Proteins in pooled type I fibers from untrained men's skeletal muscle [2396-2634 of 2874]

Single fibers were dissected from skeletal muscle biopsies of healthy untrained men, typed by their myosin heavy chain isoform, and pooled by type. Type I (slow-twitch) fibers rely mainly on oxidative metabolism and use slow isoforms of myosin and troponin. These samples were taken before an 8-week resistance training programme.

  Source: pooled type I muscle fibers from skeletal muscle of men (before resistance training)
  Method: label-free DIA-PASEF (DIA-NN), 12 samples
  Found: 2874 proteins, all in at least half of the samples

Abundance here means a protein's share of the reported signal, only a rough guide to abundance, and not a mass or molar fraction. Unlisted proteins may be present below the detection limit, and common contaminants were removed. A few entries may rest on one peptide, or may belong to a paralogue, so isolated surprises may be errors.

| rank | gene | protein | amount (ppm) | seen in |
| --- | --- | --- | --- | --- |
| 2396 | PRKCQ | Protein kinase C theta type | 13 | 12/12 |
| 2397 | GMPS | GMP synthase [glutamine-hydrolyzing] | 13 | 9/12 |
| 2398 | PCMTD1 | Protein-L-isoaspartate O-methyltransferase domain-containing protein 1 | 13 | 11/12 |
| 2399 | ABCF2 | ATP-binding cassette sub-family F member 2 | 13 | 11/12 |
| 2400 | RGN | Regucalcin | 13 | 12/12 |
| 2401 | TATDN3 | Deoxyribonuclease TATDN3 | 13 | 11/12 |
| 2402 | IKBKB | Inhibitor of nuclear factor kappa-B kinase subunit beta | 13 | 8/12 |
| 2403 | AP4S1 | AP-4 complex subunit sigma-1 | 13 | 12/12 |
| 2404 | SYAP1 | Synapse-associated protein 1 | 13 | 12/12 |
| 2405 | LARP1 | La-related protein 1 | 13 | 11/12 |
| 2406 | IPO9 | Importin-9 | 13 | 11/12 |
| 2407 | NOL6 | Nucleolar protein 6 | 13 | 9/12 |
| 2408 | UBA6 | Ubiquitin-like modifier-activating enzyme 6 | 13 | 12/12 |
| 2409 | CEFIP | Cardiac-enriched FHL2-interacting protein | 13 | 12/12 |
| 2410 | RILP | Rab-interacting lysosomal protein | 13 | 11/12 |
| 2411 | GUK1 | Guanylate kinase | 13 | 10/12 |
| 2412 | KPNA6 | Importin subunit alpha-7 | 13 | 10/12 |
| 2413 | RRM2B | Ribonucleoside-diphosphate reductase subunit M2 B | 13 | 11/12 |
| 2414 | LARP4 | La-related protein 4 | 13 | 10/12 |
| 2415 | RPA3 | Replication protein A 14 kDa subunit | 13 | 12/12 |
| 2416 | CYRIA | CYFIP-related Rac1 interactor A | 13 | 8/12 |
| 2417 | MAST4 | Microtubule-associated serine/threonine-protein kinase 4 | 13 | 11/12 |
| 2418 | EIF5B | Eukaryotic translation initiation factor 5B | 13 | 11/12 |
| 2419 | DHRS4 | Dehydrogenase/reductase SDR family member 4 | 13 | 12/12 |
| 2420 | FBLN2 | Fibulin-2 | 13 | 12/12 |
| 2421 | GABARAP | Gamma-aminobutyric acid receptor-associated protein | 13 | 11/12 |
| 2422 | DNAJC7 | DnaJ homolog subfamily C member 7 | 13 | 12/12 |
| 2423 | PIGK | GPI-anchor transamidase | 13 | 12/12 |
| 2424 | NFIC | Nuclear factor 1 C-type | 13 | 8/12 |
| 2425 | DFFA | DNA fragmentation factor subunit alpha | 13 | 11/12 |
| 2426 | KCNJ11 | ATP-sensitive inward rectifier potassium channel 11 | 13 | 12/12 |
| 2427 | PDCL3 | Phosducin-like protein 3 | 13 | 12/12 |
| 2428 | HLA-C | HLA class I histocompatibility antigen, C alpha chain | 13 | 9/12 |
| 2429 | SZRD1 | SUZ RNA-binding domain-containing | 13 | 12/12 |
| 2430 | KHDRBS1 | KH domain-containing, RNA-binding, signal transduction-associated protein 1 | 13 | 10/12 |
| 2431 | RFTN1 | Raftlin | 13 | 12/12 |
| 2432 | GPC1 | Glypican-1 | 13 | 12/12 |
| 2433 | NCK2 | Cytoplasmic protein NCK2 | 12 | 8/12 |
| 2434 | SLC37A4 | Glucose-6-phosphate exchanger SLC37A4 | 12 | 12/12 |
| 2435 | TUBB2A | Tubulin beta-2A chain | 12 | 12/12 |
| 2436 | SSPN | Sarcospan | 12 | 9/12 |
| 2437 | PRPF19 | Pre-mRNA-processing factor 19 | 12 | 10/12 |
| 2438 | DUSP22 | Dual specificity protein phosphatase 22 | 12 | 11/12 |
| 2439 | TMPO | Lamina-associated polypeptide 2, isoforms beta/gamma | 12 | 12/12 |
| 2440 | MICOS13 | MICOS complex subunit MIC13 | 12 | 12/12 |
| 2441 | CTSZ | Cathepsin Z | 12 | 12/12 |
| 2442 | RPS25 | Small ribosomal subunit protein eS25 | 12 | 8/12 |
| 2443 | DDRGK1 | DDRGK domain-containing protein 1 | 12 | 12/12 |
| 2444 | PPIC | Peptidyl-prolyl cis-trans isomerase C | 12 | 8/12 |
| 2445 | JCHAIN | Immunoglobulin J chain | 12 | 7/12 |
| 2446 | AGRN | Agrin | 12 | 12/12 |
| 2447 | GGA1 | ADP-ribosylation factor-binding protein GGA1 | 12 | 12/12 |
| 2448 | ARPC1B | Actin-related protein 2/3 complex subunit 1B | 12 | 12/12 |
| 2449 | CLIC4 | Chloride intracellular channel protein 4 | 12 | 12/12 |
| 2450 | MRPL49 | Large ribosomal subunit protein mL49 | 12 | 11/12 |
| 2451 | YARS2 | Tyrosine--tRNA ligase, mitochondrial | 12 | 11/12 |
| 2452 | SPECC1 | Cytospin-B | 12 | 12/12 |
| 2453 | SERPINA6 | Corticosteroid-binding globulin | 12 | 9/12 |
| 2454 | PIP4K2B | Phosphatidylinositol 5-phosphate 4-kinase type-2 beta | 12 | 12/12 |
| 2455 | COPB1 | Coatomer subunit beta | 12 | 11/12 |
| 2456 | ME3 | NADP-dependent malic enzyme, mitochondrial | 12 | 6/12 |
| 2457 | BORCS7 | BLOC-1-related complex subunit 7 | 12 | 8/12 |
| 2458 | IRGQ | Immunity-related GTPase family Q protein | 12 | 12/12 |
| 2459 | ACOT1 | Acyl-coenzyme A thioesterase 1 | 12 | 11/12 |
| 2460 | MTRR | Methionine synthase reductase | 12 | 12/12 |
| 2461 | MRPL53 | Large ribosomal subunit protein mL53 | 12 | 12/12 |
| 2462 | ACAT2 | Acetyl-CoA acetyltransferase, cytosolic | 12 | 12/12 |
| 2463 | USP13 | Ubiquitin carboxyl-terminal hydrolase 13 | 12 | 10/12 |
| 2464 | KMT2A | Histone-lysine N-methyltransferase 2A | 12 | 10/12 |
| 2465 | HNRNPR | Heterogeneous nuclear ribonucleoprotein R | 12 | 12/12 |
| 2466 | DNAJB1 | DnaJ homolog subfamily B member 1 | 12 | 7/12 |
| 2467 | PTMS | Parathymosin | 12 | 8/12 |
| 2468 | RALY | RNA-binding protein Raly | 12 | 12/12 |
| 2469 | CD34 | Hematopoietic progenitor cell antigen CD34 | 12 | 11/12 |
| 2470 | COPG2 | Coatomer subunit gamma-2 | 12 | 10/12 |
| 2471 | UAP1 | UDP-N-acetylhexosamine pyrophosphorylase | 12 | 7/12 |
| 2472 | WBP2 | WW domain-binding protein 2 | 12 | 9/12 |
| 2473 | AFM | Afamin | 12 | 11/12 |
| 2474 | MYLK3 | Myosin light chain kinase 3 | 12 | 12/12 |
| 2475 | ADH1C | Alcohol dehydrogenase 1C | 12 | 12/12 |
| 2476 | CCAR2 | Cell cycle and apoptosis regulator protein 2 | 12 | 11/12 |
| 2477 | RPL23 | Large ribosomal subunit protein uL14 | 12 | 12/12 |
| 2478 | TIMMDC1 | Complex I assembly factor TIMMDC1, mitochondrial | 12 | 11/12 |
| 2479 | HPR | Haptoglobin-related protein | 12 | 11/12 |
| 2480 | ENPP4 | Bis(5'-adenosyl)-triphosphatase ENPP4 | 12 | 11/12 |
| 2481 | MFN1 | Mitofusin-1 | 12 | 12/12 |
| 2482 | LTF | Lactotransferrin | 12 | 11/12 |
| 2483 | FAM120A | Constitutive coactivator of PPAR-gamma-like protein 1 | 12 | 12/12 |
| 2484 | HTD2 | Hydroxyacyl-thioester dehydratase type 2, mitochondrial | 12 | 11/12 |
| 2485 | DYNLT3 | Dynein light chain Tctex-type 3 | 12 | 12/12 |
| 2486 | EIF4B | Eukaryotic translation initiation factor 4B | 12 | 11/12 |
| 2487 | SRA1 | Steroid receptor RNA activator 1 | 11 | 9/12 |
| 2488 | SMU1 | WD40 repeat-containing protein SMU1 | 11 | 12/12 |
| 2489 | C19orf12 | Protein C19orf12 | 11 | 6/12 |
| 2490 | RABEP1 | Rab GTPase-binding effector protein 1 | 11 | 12/12 |
| 2491 | EIF3E | Eukaryotic translation initiation factor 3 subunit E | 11 | 11/12 |
| 2492 | NT5C2 | Cytosolic purine 5'-nucleotidase | 11 | 12/12 |
| 2493 | EGFLAM | Pikachurin | 11 | 12/12 |
| 2494 | VASP | Vasodilator-stimulated phosphoprotein | 11 | 9/12 |
| 2495 | SRPRB | Signal recognition particle receptor subunit beta | 11 | 12/12 |
| 2496 | TIMM10B | Mitochondrial import inner membrane translocase subunit Tim10 B | 11 | 11/12 |
| 2497 | RCC1L | RCC1-like G exchanging factor-like protein | 11 | 12/12 |
| 2498 | SNX6 | Sorting nexin-6 | 11 | 12/12 |
| 2499 | GATC | Glutamyl-tRNA(Gln) amidotransferase subunit C, mitochondrial | 11 | 11/12 |
| 2500 | CD63 | CD63 antigen | 11 | 7/12 |
| 2501 | PAK1 | Serine/threonine-protein kinase PAK 1 | 11 | 11/12 |
| 2502 | NPTN | Neuroplastin | 11 | 8/12 |
| 2503 | AKT2 | RAC-beta serine/threonine-protein kinase | 11 | 11/12 |
| 2504 | STRIP2 | Striatin-interacting protein 2 | 11 | 11/12 |
| 2505 | ABCC1 | Multidrug resistance-associated protein 1 | 11 | 12/12 |
| 2506 | SMAD2 | Mothers against decapentaplegic homolog 2 | 11 | 10/12 |
| 2507 | NDRG3 | Protein NDRG3 | 11 | 10/12 |
| 2508 | CDV3 | Protein CDV3 homolog | 11 | 11/12 |
| 2509 | LMAN2 | Vesicular integral-membrane protein VIP36 | 11 | 11/12 |
| 2510 | PTGES3L | Putative protein PTGES3L | 11 | 10/12 |
| 2511 | PSPH | Phosphoserine phosphatase | 11 | 7/12 |
| 2512 | ZYG11B | Protein zyg-11 homolog B | 11 | 12/12 |
| 2513 | MRPL15 | Large ribosomal subunit protein uL15m | 11 | 10/12 |
| 2514 | RPS29 | Small ribosomal subunit protein uS14 | 11 | 11/12 |
| 2515 | PML | Protein PML | 11 | 12/12 |
| 2516 | TAB1 | TGF-beta-activated kinase 1 and MAP3K7-binding protein 1 | 11 | 10/12 |
| 2517 | PDLIM2 | PDZ and LIM domain protein 2 | 11 | 12/12 |
| 2518 | RHOT1 | Mitochondrial Rho GTPase 1 | 11 | 12/12 |
| 2519 | SH3BGRL | Adapter SH3BGRL | 11 | 9/12 |
| 2520 | CHID1 | Chitinase domain-containing protein 1 | 11 | 12/12 |
| 2521 | MAPRE3 | Microtubule-associated protein RP/EB family member 3 | 11 | 12/12 |
| 2522 | PDK1 | [Pyruvate dehydrogenase (acetyl-transferring)] kinase isozyme 1, mitochondrial | 11 | 9/12 |
| 2523 | SNRPC | U1 small nuclear ribonucleoprotein C | 11 | 10/12 |
| 2524 | MYOF | Myoferlin | 11 | 10/12 |
| 2525 | HSCB | Iron-sulfur cluster co-chaperone protein HscB | 11 | 12/12 |
| 2526 | CYTH1 | Cytohesin-1 | 11 | 11/12 |
| 2527 | FCGRT | IgG receptor FcRn large subunit p51 | 11 | 11/12 |
| 2528 | VCAN | Versican core protein | 10 | 9/12 |
| 2529 | PCNP | PEST proteolytic signal-containing nuclear protein | 10 | 12/12 |
| 2530 | SNX21 | Sorting nexin-21 | 10 | 12/12 |
| 2531 | GMFB | Glia maturation factor beta | 10 | 9/12 |
| 2532 | AP1M1 | AP-1 complex subunit mu-1 | 10 | 12/12 |
| 2533 | FKBP9 | Peptidyl-prolyl cis-trans isomerase FKBP9 | 10 | 9/12 |
| 2534 | CTSL | Procathepsin L | 10 | 12/12 |
| 2535 | SEPTIN9 | Septin-9 | 10 | 11/12 |
| 2536 | GHITM | Growth hormone-inducible transmembrane protein | 10 | 9/12 |
| 2537 | FNTB | Protein farnesyltransferase subunit beta | 10 | 12/12 |
| 2538 | NFIX | Nuclear factor 1 X-type | 10 | 12/12 |
| 2539 | MKNK1 | MAP kinase-interacting serine/threonine-protein kinase 1 | 10 | 11/12 |
| 2540 | SETD3 | Actin-histidine N-methyltransferase | 10 | 11/12 |
| 2541 | SDCBP | Syntenin-1 | 10 | 11/12 |
| 2542 | PXN | Paxillin | 10 | 9/12 |
| 2543 | F12 | Coagulation factor XII | 10 | 11/12 |
| 2544 | U2AF2 | Splicing factor U2AF 65 kDa subunit | 10 | 12/12 |
| 2545 | POTEKP | Putative beta-actin-like protein 3 | 10 | 10/12 |
| 2546 | ATP6V1F | V-type proton ATPase subunit F | 10 | 12/12 |
| 2547 | ABRA | Actin-binding Rho-activating protein | 10 | 10/12 |
| 2548 | MTOR | Serine/threonine-protein kinase mTOR | 10 | 12/12 |
| 2549 | MIF4GD | MIF4G domain-containing protein | 10 | 10/12 |
| 2550 | NUDCD3 | NudC domain-containing protein 3 | 10 | 10/12 |
| 2551 | LRRC14B | Leucine-rich repeat-containing protein 14B | 10 | 12/12 |
| 2552 | CTNNA1 | Catenin alpha-1 | 10 | 11/12 |
| 2553 | SSU72 | RNA polymerase II subunit A C-terminal domain phosphatase SSU72 | 9.9 | 12/12 |
| 2554 | CLPX | ATP-dependent clpX-like chaperone, mitochondrial | 9.9 | 7/12 |
| 2555 | LMNB1 | Lamin-B1 | 9.9 | 12/12 |
| 2556 | GNL1 | Guanine nucleotide-binding protein-like 1 | 9.8 | 11/12 |
| 2557 | PSPC1 | Paraspeckle component 1 | 9.8 | 12/12 |
| 2558 | CFHR1 | Complement factor H-related protein 1 | 9.8 | 10/12 |
| 2559 | RBM20 | RNA-binding protein 20 | 9.7 | 11/12 |
| 2560 | FNBP1L | Formin-binding protein 1-like | 9.7 | 10/12 |
| 2561 | YME1L1 | ATP-dependent zinc metalloprotease YME1L1 | 9.7 | 8/12 |
| 2562 | CBX3 | Chromobox protein homolog 3 | 9.7 | 12/12 |
| 2563 | TTC1 | Tetratricopeptide repeat protein 1 | 9.7 | 10/12 |
| 2564 | RBFOX1 | RNA binding protein fox-1 homolog 1 | 9.6 | 11/12 |
| 2565 | RAB9B | Ras-related protein Rab-9B | 9.6 | 7/12 |
| 2566 | ISYNA1 | Inositol-3-phosphate synthase 1 | 9.6 | 7/12 |
| 2567 | SYNGR1 | Synaptogyrin-1 | 9.6 | 8/12 |
| 2568 | LSM14A | Protein LSM14 homolog A | 9.6 | 11/12 |
| 2569 | COA4 | Cytochrome c oxidase assembly factor 4 homolog, mitochondrial | 9.6 | 10/12 |
| 2570 | VTA1 | Vacuolar protein sorting-associated protein VTA1 homolog | 9.5 | 12/12 |
| 2571 | HLA-DPA1 | HLA class II histocompatibility antigen, DP alpha 1 chain | 9.5 | 10/12 |
| 2572 | PGPEP1 | Pyroglutamyl-peptidase 1 | 9.5 | 11/12 |
| 2573 | NUP133 | Nuclear pore complex protein Nup133 | 9.4 | 12/12 |
| 2574 | RPS5 | Small ribosomal subunit protein uS7 | 9.4 | 12/12 |
| 2575 | MYO18B | Unconventional myosin-XVIIIb | 9.4 | 7/12 |
| 2576 | RCSD1 | CapZ-interacting protein | 9.4 | 10/12 |
| 2577 | GDE1 | Glycerophosphodiester phosphodiesterase 1 | 9.4 | 10/12 |
| 2578 | WASHC2A | WASH complex subunit 2A | 9.3 | 11/12 |
| 2579 | RPA2 | Replication protein A 32 kDa subunit | 9.3 | 9/12 |
| 2580 | MCAM | Cell surface glycoprotein MUC18 | 9.3 | 8/12 |
| 2581 | C4orf54 | Uncharacterized protein C4orf54 | 9.3 | 7/12 |
| 2582 | TPD52L1 | Tumor protein D53 | 9.2 | 12/12 |
| 2583 | ATG7 | Ubiquitin-like modifier-activating enzyme ATG7 | 9.2 | 10/12 |
| 2584 | GLRX2 | Glutaredoxin-2, mitochondrial | 9.2 | 12/12 |
| 2585 | HSBP1 | Heat shock factor-binding protein 1 | 9.2 | 9/12 |
| 2586 | EIPR1 | EARP and GARP complex-interacting protein 1 | 9.1 | 12/12 |
| 2587 | HS1BP3 | HCLS1-binding protein 3 | 9.1 | 10/12 |
| 2588 | NUBPL | Iron-sulfur cluster transfer protein NUBPL | 9.1 | 12/12 |
| 2589 | RPL35 | Large ribosomal subunit protein uL29 | 9.1 | 10/12 |
| 2590 | ALG5 | Dolichyl-phosphate beta-glucosyltransferase | 9.1 | 9/12 |
| 2591 | UBR1 | E3 ubiquitin-protein ligase UBR1 | 9.1 | 7/12 |
| 2592 | CSMD3 | CUB and sushi domain-containing protein 3 | 9.1 | 7/12 |
| 2593 | NUCB2 | Nucleobindin-2 | 9 | 10/12 |
| 2594 | CD99L2 | CD99 antigen-like protein 2 | 9 | 11/12 |
| 2595 | COX7A2L | Cytochrome c oxidase subunit 7A2-like, mitochondrial | 9 | 8/12 |
| 2596 | ILKAP | Integrin-linked kinase-associated serine/threonine phosphatase 2C | 9 | 12/12 |
| 2597 | HOMER3 | Homer protein homolog 3 | 8.9 | 7/12 |
| 2598 | MEAK7 | MTOR-associated protein MEAK7 | 8.9 | 8/12 |
| 2599 | CASTOR2 | Cytosolic arginine sensor for mTORC1 subunit 2 | 8.9 | 8/12 |
| 2600 | DHX15 | ATP-dependent RNA helicase DHX15 | 8.9 | 10/12 |
| 2601 | LRG1 | Leucine-rich alpha-2-glycoprotein | 8.8 | 9/12 |
| 2602 | IFITM3 | Interferon-induced transmembrane protein 3 | 8.8 | 10/12 |
| 2603 | NUP54 | Nucleoporin p54 | 8.8 | 12/12 |
| 2604 | PPP4R1 | Serine/threonine-protein phosphatase 4 regulatory subunit 1 | 8.8 | 9/12 |
| 2605 | PRRC1 | Protein PRRC1 | 8.8 | 9/12 |
| 2606 | B3GLCT | Beta-1,3-glucosyltransferase | 8.7 | 9/12 |
| 2607 | ANP32A | Acidic leucine-rich nuclear phosphoprotein 32 family member A | 8.7 | 11/12 |
| 2608 | EIF1B | Eukaryotic translation initiation factor 1b | 8.7 | 10/12 |
| 2609 | CBFB | Core-binding factor subunit beta | 8.7 | 10/12 |
| 2610 | CPOX | Oxygen-dependent coproporphyrinogen-III oxidase, mitochondrial | 8.7 | 11/12 |
| 2611 | GNA13 | Guanine nucleotide-binding protein subunit alpha-13 | 8.6 | 7/12 |
| 2612 | LIPE | Hormone-sensitive lipase | 8.6 | 10/12 |
| 2613 | NDUFAF1 | Complex I intermediate-associated protein 30, mitochondrial | 8.5 | 7/12 |
| 2614 | RAB1A | Ras-related protein Rab-1A | 8.4 | 9/12 |
| 2615 | RNF7 | RING-box protein 2 | 8.4 | 8/12 |
| 2616 | ETF1 | Eukaryotic peptide chain release factor subunit 1 | 8.4 | 11/12 |
| 2617 | ORAI1 | Calcium release-activated calcium channel protein 1 | 8.4 | 9/12 |
| 2618 | PPM1F | Protein phosphatase 1F | 8.4 | 8/12 |
| 2619 | DYRK1A | Dual specificity tyrosine-phosphorylation-regulated kinase 1A | 8.3 | 9/12 |
| 2620 | VPS37A | Vacuolar protein sorting-associated protein 37A | 8.3 | 9/12 |
| 2621 | SAA1 | Serum amyloid A-1 protein | 8.3 | 8/12 |
| 2622 | RAP1B | Ras-related protein Rap-1b | 8.2 | 12/12 |
| 2623 | PICALM | Phosphatidylinositol-binding clathrin assembly protein | 8.2 | 9/12 |
| 2624 | WDR44 | WD repeat-containing protein 44 | 8.2 | 10/12 |
| 2625 | MYORG | Myogenesis-regulating glycosidase | 8.2 | 10/12 |
| 2626 | PPP1R14B | Protein phosphatase 1 regulatory subunit 14B | 8.2 | 8/12 |
| 2627 | PRPF8 | Pre-mRNA-processing-splicing factor 8 | 8.2 | 10/12 |
| 2628 | AGFG1 | Arf-GAP domain and FG repeat-containing protein 1 | 8.2 | 12/12 |
| 2629 | PRRC2A | Protein PRRC2A | 8.2 | 9/12 |
| 2630 | TIGAR | Fructose-2,6-bisphosphatase TIGAR | 8.2 | 11/12 |
| 2631 | PRPF40A | Pre-mRNA-processing factor 40 homolog A | 8.1 | 6/12 |
| 2632 | MRPL50 | Large ribosomal subunit protein mL50 | 8.1 | 10/12 |
| 2633 | DDAH2 | Putative hydrolase DDAH2 | 8.1 | 12/12 |
| 2634 | HOOK2 | Protein Hook homolog 2 | 8 | 11/12 |